Pis, CDP-diacylglycerol--inositol 3-phosphatidyltransferase in Drosophila melanogaster

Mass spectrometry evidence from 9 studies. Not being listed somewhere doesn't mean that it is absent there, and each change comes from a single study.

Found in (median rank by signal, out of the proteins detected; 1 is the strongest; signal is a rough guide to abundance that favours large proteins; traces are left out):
- head	#790 of 4600 (4 studies, 520 to 2300)
- midgut	#1200 of 2400 (1 study)
- prepupa	#3200 of 6900 (1 study)
- larva	#3100 of 5100 (2 studies, 2800 to 3500)
- testis	#3900 of 5700 (1 study)

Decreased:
- P. entomophila infection (16 h) vs uninfected [dissected guts of adult female Drosophila melanogaster]: 1.6-fold (n=5)
- 0 h RPF vs -4 h RPF [midguts of w1118 Drosophila melanogaster animals]: 2.1-fold (n=4)